RNA-binding protein NOB1 (Dmel\CG2972), Drosophila melanogaster

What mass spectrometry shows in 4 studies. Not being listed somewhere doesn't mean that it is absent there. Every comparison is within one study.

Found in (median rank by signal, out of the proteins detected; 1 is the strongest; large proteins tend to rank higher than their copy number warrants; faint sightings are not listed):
• prepupa [no. 2700 of 6900 (1 study)]
• larva [no. 2900 of 5100 (2 studies, 2500 to 3200)]

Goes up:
• RpS3 heterozygous mutant vs wild type [wing imaginal discs of third-instar larvae of Drosophila melanogaster]: 2x (n=3)

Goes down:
• P. entomophila infection (6 h) vs uninfected [dissected guts of adult male Drosophila melanogaster]: 1.6x (n=5)